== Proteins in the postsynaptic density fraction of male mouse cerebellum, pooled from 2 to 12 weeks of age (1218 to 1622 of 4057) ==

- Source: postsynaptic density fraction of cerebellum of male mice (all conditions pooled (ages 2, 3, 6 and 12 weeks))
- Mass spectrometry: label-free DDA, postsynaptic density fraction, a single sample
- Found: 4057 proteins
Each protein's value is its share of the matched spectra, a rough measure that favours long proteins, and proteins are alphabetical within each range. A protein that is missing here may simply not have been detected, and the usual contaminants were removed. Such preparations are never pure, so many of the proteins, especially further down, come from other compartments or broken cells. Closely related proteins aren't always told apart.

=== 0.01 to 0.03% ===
Gene or accession,Description
1004126094,FERM and PDZ domain-containing protein 3 isoform 1
100818161,rap1 GTPase-GDP dissociation stimulator 1 isoform a
10121123,cytohesin-1
10181116,"28S ribosomal protein S31, mitochondrial precursor"
10181184,"ATP synthase subunit f, mitochondrial"
1039741861,inverted formin-2 isoform X2
1039742895,LOW QUALITY PROTEIN: protein AHNAK2
1039746057,serine/threonine-protein kinase 24 isoform X1
1039746410,LIM domain only protein 7 isoform X2
1039748110,voltage-dependent L-type calcium channel subunit beta-3 isoform X1
1039749048,syntabulin isoform X1
1039755803,ankyrin repeat domain-containing protein 29 isoform X1
1039756392,cyclin-Y isoform X1
1039758857,voltage-dependent N-type calcium channel subunit alpha-1B isoform X3
1039762360,vacuolar protein sorting-associated protein 16 homolog isoform X1
1039772858,SUN domain-containing protein 1 isoform X6
1039774033,caldesmon isoform X9
1039790810,proline-rich protein 36 isoform X1
109730895,Purine-rich element binding protein G
110347502,protein FAM171A2 precursor
110625645,sortilin-related receptor precursor
111600355,Rgs7bp protein
11230780,tumor susceptibility gene 101 protein
112363082,neogenin isoform 1 precursor
113680348,fascin
114842377,spermatid perinuclear RNA-binding protein
11527318,calsenilin-like protein
116089318,disheveled-associated activator of morphogenesis 2
116517301,polypyrimidine tract-binding protein 1 isoform 1
118344452,signal recognition particle subunit SRP72
118403314,RNA-binding protein 39 isoform a
11907574,TSC22-related inducible leucine zipper 2
119508431,protein rogdi homolog
119637823,heterogeneous nuclear ribonucleoprotein H3
11967949,guanine nucleotide-binding protein G(I)/G(S)/G(O) subunit gamma-13 precursor
120537280,C230096C10Rik protein
1208521,synaptophysin
122114537,vacuolar protein sorting-associated protein 13C
123173784,USP6 N-terminal-like protein isoform b
124301219,"arf-GAP with GTPase, ANK repeat and PH domain-containing protein 3 isoform a"
124339829,heat shock 70 kDa protein 1A
124430535,"39S ribosomal protein L38, mitochondrial precursor"
124487075,"39S ribosomal protein L44, mitochondrial precursor"
124487111,echinoderm microtubule-associated protein-like 5
124487229,breakpoint cluster region protein
124487401,serine/threonine-protein kinase LMTK2 precursor
125628659,aspartyl/asparaginyl beta-hydroxylase isoform 1
126723792,sorting nexin-27 isoform 1
12832963,unnamed protein product
12833183,unnamed protein product
12833586,unnamed protein product
12833936,unnamed protein product
12833981,unnamed protein product
12836024,unnamed protein product
12836608,unnamed protein product
12843957,unnamed protein product
12845889,unnamed protein product
12847703,unnamed protein product
12849405,unnamed protein product
12851039,unnamed protein product
12857620,unnamed protein product
12861034,unnamed protein product
12963643,"39S ribosomal protein L46, mitochondrial"
12963675,OCIA domain-containing protein 1 isoform 1
13124458,Phospholipase D1
13195630,coiled-coil domain-containing protein 127 isoform 1
13195674,ras-related protein Rab-6A isoform 2
13384660,"39S ribosomal protein L2, mitochondrial isoform 1 precursor"
13384980,"39S ribosomal protein L11, mitochondrial"
13384998,mitochondrial fission 1 protein isoform 1
13385322,NADH dehydrogenase [ubiquinone] 1 beta subcomplex subunit 7
13385492,NADH dehydrogenase [ubiquinone] 1 alpha subcomplex subunit 6
13386062,MICOS complex subunit Mic27 isoform 1 precursor
134032032,upstream-binding protein 1 isoform a
134053913,26S proteasome non-ATPase regulatory subunit 5
1374782,
13785618,sideroflexin 4
13879465,"Solute carrier family 25 (mitochondrial carrier, palmitoylcarnitine transporter), member 29"
13994195,serine/threonine-protein phosphatase PP1-alpha catalytic subunit
139948800,MAP6 domain-containing protein 1
145579294,"Chain A, Structural Basis For Selection Of Glycosylated Substrate By Scffbs1 Ubiquitin Ligase"
145587104,X-ray repair cross-complementing protein 6
14587839,acyl-CoA hydrolase
14626498,GABA(A) receptor gamma 2 subunit
14715019,Syntaxin 12
148664250,heterogeneous nuclear ribonucleoprotein D-like
148664506,"mitochondrial ribosomal protein S9, isoform CRA_b"
148664568,"microtubule-associated protein, RP/EB family, member 2, isoform CRA_b, partial"
148665014,"topoisomerase (DNA) III beta, isoform CRA_a, partial"
148665899,"ATP synthase, H+ transporting, mitochondrial F0 complex, subunit F, isoform CRA_b, partial"
148665902,"amyloid beta (A4) precursor protein, isoform CRA_a, partial"
148666048,"mCG1038069, partial"
148667873,"mCG112980, isoform CRA_b, partial"
148669997,"adenosine monophosphate deaminase 2 (isoform L), isoform CRA_c, partial"
148670273,"expressed sequence AI314180, isoform CRA_a, partial"
148671945,"mCG20203, isoform CRA_c"
148672373,
148672533,"polymerase (DNA-directed), delta interacting protein 3, isoform CRA_a"
148673233,"phosphoprotein associated with glycosphingolipid microdomains 1, isoform CRA_b, partial"
148676983,"mCG123390, isoform CRA_d, partial"
148677440,
148678407,"transient receptor potential cation channel, subfamily V, member 2, isoform CRA_a, partial"
148678766,
148678987,"mCG5898, isoform CRA_a, partial"
148679537,"alanyl-tRNA synthetase, isoform CRA_a, partial"
148679813,nucleoporin 133
148681139,"dual specificity phosphatase 10, partial"
148681386,"succinate dehydrogenase complex, subunit B, iron sulfur (Ip), isoform CRA_c"
148681992,"cDNA sequence BC020002, isoform CRA_c"
148684523,"pleckstrin homology domain containing, family B (evectins) member 1, isoform CRA_c"
148685673,"fusion, derived from t(12"
148686123,"cell cycle exit and neuronal differentiation 1, isoform CRA_b, partial"
148686433,"NADH dehydrogenase (ubiquinone) Fe-S protein 4, partial"
148687623,coiled-coil domain containing 92
148690402,"solute carrier family 9 (sodium/hydrogen exchanger), isoform 3 regulator 2, isoform CRA_b, partial"
148690434,"mitochondrial ribosomal protein S34, isoform CRA_a, partial"
148693635,"vacuolar protein sorting 11 (yeast), isoform CRA_a"
148693644,"mCG10725, isoform CRA_b, partial"
148694518,"SH3 domain binding glutamic acid-rich protein like 2, isoform CRA_b, partial"
148695543,"nucleoporin 160, isoform CRA_b, partial"
148696083,erythrocyte protein band 4.2
148696168,"sulfide quinone reductase-like (yeast), isoform CRA_c, partial"
148696314,
148697796,"pyruvate dehydrogenase kinase, isoenzyme 3, isoform CRA_a, partial"
148697963,"alkaline phosphatase 2, liver, partial"
148699227,"myeloid-associated differentiation marker, isoform CRA_b, partial"
148700234,"sparc/osteonectin, cwcv and kazal-like domains proteoglycan 2"
148701296,"splicing factor 1, isoform CRA_c"
148703569,"pericentriolar material 1, isoform CRA_a"
148704074,"elongation protein 3 homolog (S. cerevisiae), isoform CRA_c, partial"
148704387,"apoptotic chromatin condensation inducer 1, isoform CRA_b"
148704398,"protein arginine N-methyltransferase 5, isoform CRA_c"
148704663,"mCG3164, partial"
148704736,"pinin, partial"
148705099,"mCG10028, isoform CRA_a"
148706603,"cytochrome c oxidase subunit VIIa polypeptide 2-like, isoform CRA_c, partial"
148708411,"phosphodiesterase 9A, isoform CRA_b, partial"
148839318,structural maintenance of chromosomes flexible hinge domain-containing protein 1
15042971,hyaluronan and proteoglycan link protein 2 precursor
15215175,Vacuolar protein sorting 45 (yeast)
153791731,PNMA-like protein 2
15617197,V-type proton ATPase subunit G 1
15637134,
156713423,26S proteasome non-ATPase regulatory subunit 8
157951706,hypoxia up-regulated protein 1 precursor
158508485,carboxyl-terminal PDZ ligand of neuronal nitric oxide synthase protein isoform 1
158631246,"NADH dehydrogenase [ubiquinone] 1 beta subcomplex subunit 11, mitochondrial"
158749640,prolactin regulatory element-binding protein isoform 1
160333077,tumor suppressor p53-binding protein 1 isoform a
161086990,leucine zipper putative tumor suppressor 3 isoform a
161169010,protein SERAC1 isoform 3
164607137,guanine nucleotide-binding protein G(o) subunit alpha isoform B
165905585,LIM domain and actin-binding protein 1 isoform a
165932270,splicing factor 3A subunit 1
16975510,nucleolar RNA helicase II/Gu
17062030,transmembrane protein Bet
171906571,jouberin isoform 1
17225417,syntaxin binding protein 1
17298676,"39S ribosomal protein L43, mitochondrial"
18017590,phospholipid phosphatase 3
18204125,Mrpl50 protein
18390323,ras-related protein Rab-14
18699726,vacuolar protein sorting-associated protein 4A
18700004,"3-ketoacyl-CoA thiolase A, peroxisomal precursor"
18859597,NADH dehydrogenase [ubiquinone] 1 subunit C2
189458894,"arf-GAP with Rho-GAP domain, ANK repeat and PH domain-containing protein 2"
190359883,"Membrane-associated guanylate kinase, WW and PDZ domain-containing protein 3"
19353472,Jtv1-pending protein
19424352,"39S ribosomal protein L16, mitochondrial precursor"
194328708,oxidation resistance protein 1 isoform E
19527154,protein BRICK1
198643,ribosomal protein L19
20452466,"ferrochelatase, mitochondrial"
20544149,casein kinase I isoform delta isoform 1
21312654,actin-related protein 2/3 complex subunit 5-like protein
21312752,"ribosome-recycling factor, mitochondrial precursor"
21314832,UTP--glucose-1-phosphate uridylyltransferase isoform 1
21539599,"cytochrome b-c1 complex subunit 6, mitochondrial"
21704220,charged multivesicular body protein 1a
218505739,alpha-tubulin N-acetyltransferase 1 isoform 1
22122457,mitochondrial Rho GTPase 2
22122495,sterile alpha motif domain-containing protein 14
22122615,beta-centractin
22203755,eukaryotic translation initiation factor 3 subunit C
223462311,Eml1 protein
223634791,Ankyrin-2
22478084,"Mrpl4 protein, partial"
225637538,dystrophia myotonica WD repeat-containing protein
225735645,prosaposin isoform B precursor
226371698,exocyst complex component 6B
226442740,septin-10 isoform 1
226443026,nucleosome assembly protein 1-like 1 isoform 1 precursor
226443061,ubiquitin carboxyl-terminal hydrolase 31
227116273,dynactin subunit 3 isoform A
227500281,"electron transfer flavoprotein subunit alpha, mitochondrial"
23346595,MICOS complex subunit MIC13 precursor
239052674,major vault protein
23956084,"very long-chain specific acyl-CoA dehydrogenase, mitochondrial precursor"
23956118,G-protein coupled receptor family C group 5 member B isoform 2 precursor
23956266,dnaJ homolog subfamily C member 9
24047300,"Usp30 protein, partial"
242397483,phytanoyl-CoA hydroxylase-interacting protein-like isoform 1
24418935,dual specificity tyrosine-phosphorylation-regulated kinase 1A
244793002,probable ATP-dependent RNA helicase YTHDC2
24638341,Vesicle-associated membrane protein-associated protein B
24943086,TPA_exp: nuclear pore complex-associated intranuclear coiled-coil protein TPR
254028203,GPI inositol-deacylase
254587958,RNA 3'-terminal phosphate cyclase
254588110,histone H1.3
255003746,"39S ribosomal protein L40, mitochondrial precursor"
255079,calmodulin-dependent protein phosphatase regulatory subunit beta 1 isoform
255304941,uncharacterized protein C1orf198 homolog
255958286,succinyl-CoA ligase
256017197,RNA-binding protein Nova-1
257796249,exophilin-5
261862339,RNA-binding protein 3 isoform 2
26327163,unnamed protein product
26335263,unnamed protein product
26341146,unnamed protein product
26347765,unnamed protein product
26349805,unnamed protein product
26352311,unnamed protein product
26352986,unnamed protein product
26389590,unnamed protein product
2662377,oligosaccharyltransferase
26986555,myosin light chain 6B
27228982,"28S ribosomal protein S23, mitochondrial isoform a"
27261824,synaptic vesicle glycoprotein 2B
27369748,"succinate-semialdehyde dehydrogenase, mitochondrial precursor"
27754007,"acyl carrier protein, mitochondrial precursor"
27754140,vacuolar protein sorting-associated protein VTA1 homolog
28175479,"Psmc6 protein, partial"
28201956,mRNA export factor
283837767,palmitoyltransferase ZDHHC17
285803791,"Chain A, Crystal Structure Of Mouse Vps26b In Spacegroup P41 21 2"
28972435,mKIAA0849 protein
28972786,mKIAA1576 protein
290756102,beta-globin
29243896,ubiquitin carboxyl-terminal hydrolase 46
294610655,pleckstrin homology domain-containing family D member 1
295054166,"39S ribosomal protein L15, mitochondrial isoform 1 precursor"
295054183,outer dense fiber protein 2 isoform d
295317325,synaptosomal-associated protein 23 isoform a
29789253,"39S ribosomal protein L9, mitochondrial"
29789289,"enoyl-CoA hydratase, mitochondrial precursor"
29826332,"39S ribosomal protein L47, mitochondrial"
30519896,protein ABHD16A
30520029,caytaxin
30794474,"28S ribosomal protein S7, mitochondrial precursor"
312283631,serine/threonine-protein kinase WNK1 isoform 5
31560618,mitotic checkpoint protein BUB3
31560686,heat shock-related 70 kDa protein 2
31980767,parvalbumin alpha
31981600,NADH dehydrogenase [ubiquinone] 1 alpha subcomplex subunit 2
31982373,rRNA 2'-O-methyltransferase fibrillarin
32469489,metabotropic glutamate receptor 3 precursor
33563282,proteasome subunit alpha type-1
33859662,synaptic vesicle membrane protein VAT-1 homolog
34098931,calretinin
34147238,protein FAM107A
34328242,synaptotagmin-11
34915988,basigin isoform 1 precursor
37359832,mKIAA0193 protein
37359962,mKIAA0455 protein
37360058,mKIAA0711 protein
37360098,mKIAA0791 protein
37360362,mKIAA1398 protein
38142460,electron transfer flavoprotein subunit beta
38371755,"N(G),N(G)-dimethylarginine dimethylaminohydrolase 1"
39104526,mKIAA0617 protein
39104624,mKIAA0589 protein
40254160,ras-related protein Rap-2a precursor
4092671,KH domain RNA binding protein QKI-5A
442441,catalase
449083336,fibronectin isoform b precursor
45597453,long-chain fatty acid transport protein 4
46049022,26S proteasome non-ATPase regulatory subunit 6
475012,G protein beta subuit like
47847438,mFLJ00157 protein
49258190,NCK-interacting protein with SH3 domain
49457861,E3 ubiquitin-protein ligase HECW2 isoform 1
50510765,mKIAA1026 protein
50511087,mKIAA1748 protein
52345394,actin-related protein 3B isoform 1
54261730,receptor expression-enhancing protein 2 isoform 1
568906488,mitogen-activated protein kinase kinase kinase kinase 4 isoform X6
568907061,ras-associated and pleckstrin homology domains-containing protein 1 isoform X1
568907554,arf-GAP domain and FG repeat-containing protein 1 isoform X1
568908175,kinesin-like protein KIF1A isoform X1
568913601,DENN domain-containing protein 1A isoform X1
568928522,importin subunit alpha-7 isoform X1
568931100,rootletin isoform X1
568934626,protein furry homolog-like isoform X13
568937208,ARF GTPase-activating protein GIT2 isoform X1
568937780,RIMS-binding protein 2 isoform X1
568938907,transformation/transcription domain-associated protein isoform X1
568940333,ELKS/Rab6-interacting/CAST family member 1 isoform X8
568945451,MAP/microtubule affinity-regulating kinase 4 isoform X1
568949368,AMP deaminase 3 isoform X3
568949815,serine/threonine-protein kinase PAK 1 isoform X1
568949925,caseinolytic peptidase B protein homolog isoform X1
568950016,stromal interaction molecule 1 isoform X1
568954153,protein Hook homolog 3 isoform X1
568957882,partitioning defective 3 homolog isoform X1
568958775,dynamin-2 isoform X2
568960675,acidic leucine-rich nuclear phosphoprotein 32 family member A isoform X1
568961580,unconventional myosin-IXa isoform X7
568965341,utrophin isoform X1
568965809,syntaxin-binding protein 5 isoform X1
568967097,excitatory amino acid transporter 4 isoform X1
568967554,adenomatous polyposis coli protein 2 isoform X1
568969858,RNA-binding protein EWS isoform X1
568971212,disintegrin and metalloproteinase domain-containing protein 11 isoform X1
568971910,DNA ligase 3 isoform X1
568974918,SRC kinase signaling inhibitor 1 isoform X21
568976356,protein TANC2 isoform X1
568979996,brain-enriched guanylate kinase-associated protein isoform X1
568981958,neuritin isoform X1
568982882,sodium/hydrogen exchanger 3 isoform X1
568984368,"28S ribosomal protein S27, mitochondrial isoform X1"
568986618,clusterin isoform X1
568987257,protein transport protein Sec24C isoform X1
568991001,brain-specific angiogenesis inhibitor 1 isoform X1
568994816,syntaxin-binding protein 5-like isoform X1
568997402,protein SON isoform X1
568997436,E3 ubiquitin-protein ligase TTC3 isoform X1
569000056,scaffold attachment factor B1 isoform X1
569002888,"pro-neuregulin-2, membrane-bound isoform isoform X1"
569005850,"39S ribosomal protein L21, mitochondrial isoform X1"
58219050,OCIA domain-containing protein 2 isoform 1
58331126,gap junction beta-6 protein
58372172,homer protein homolog 2 isoform 1
597517885,galectin-8 isoform 2
60360524,mKIAA4091 protein
61098124,protein FAM98B
6573173,
6678077,SPARC precursor
6678794,dual specificity mitogen-activated protein kinase kinase 1
6678924,55 kDa erythrocyte membrane protein
6678930,ras-related protein M-Ras precursor
6679120,neuronal pentraxin-1 precursor
6679641,emerin
6680083,growth factor receptor-bound protein 2
6680309,"10 kDa heat shock protein, mitochondrial"
6680345,isocitrate dehydrogenase
6680720,ADP-ribosylation factor 4
6680908,cyclin-dependent kinase 5
6680946,cold-inducible RNA-binding protein
6753086,DNA-(apurinic or apyrimidinic site) lyase
6753178,barrier-to-autointegration factor
6753376,cadherin-4 isoform 1 preproprotein
6753490,COP9 signalosome complex subunit 4
6753670,dolichol-phosphate mannosyltransferase subunit 1 isoform 1
6753912,ferritin heavy chain
6754006,guanine nucleotide-binding protein subunit alpha-12
6754186,beta-hexosaminidase subunit beta precursor
6754706,MARCKS-related protein
6754900,5'-nucleotidase precursor
6754994,poly(rC)-binding protein 1
6755196,proteasome subunit alpha type-4
6755210,26S proteasome non-ATPase regulatory subunit 13
68226731,puromycin-sensitive aminopeptidase
68522178,pannexin 2
68533246,thyroid hormone receptor-associated protein 3
7106389,proteasome subunit alpha type-7 isoform 1
71725343,"malonyl-CoA-acyl carrier protein transacylase, mitochondrial"
72004262,NADH dehydrogenase [ubiquinone] iron-sulfur protein 5
7242197,proteasome subunit beta type-1 precursor
7305581,mitochondrial import inner membrane translocase subunit Tim13
7305619,ubiquitin carboxyl-terminal hydrolase 5 isoform 1
74141836,unnamed protein product
74151095,unnamed protein product
74178174,unnamed protein product
74186556,unnamed protein product
74193793,unnamed protein product
74195189,unnamed protein product
74198630,unnamed protein product
74200521,unnamed protein product
74206095,unnamed protein product
74207672,unnamed protein product
74211870,unnamed protein product
74219068,unnamed protein product
755493367,E3 ubiquitin-protein ligase TRIP12 isoform X2
755504641,rap guanine nucleotide exchange factor 2 isoform X1
755509711,protein 4.1 isoform X20
755528492,transcription activator BRG1 isoform X5
755532817,"glutamate receptor ionotropic, kainate 2 isoform X1"
755534326,SCY1-like protein 2 isoform X1
755542272,protein numb homolog isoform X1
755560383,gamma-soluble NSF attachment protein isoform X1
755561376,MAGUK p55 subfamily member 7 isoform X1
755564427,serine/threonine-protein kinase A-Raf isoform X1
7949055,hippocalcin-like protein 1
84781779,NADH dehydrogenase [ubiquinone] 1 beta subcomplex subunit 6
86991442,protein lin-7 homolog A isoform 1
873090752,"Chain G, The Structure Of The Copi Coat Triad"
90787451,putative gag-pol protein
90903233,"phospholipid hydroperoxide glutathione peroxidase, nuclear isoform 1"
9256519,60S acidic ribosomal protein P1
9506971,profilin-2
9790109,protein arginine N-methyltransferase 1 isoform 1
9790153,peroxisomal membrane protein PEX14
9790219,destrin
9845253,heterogeneous nuclear ribonucleoprotein H2
9931512,nucleoside diphosphate kinase C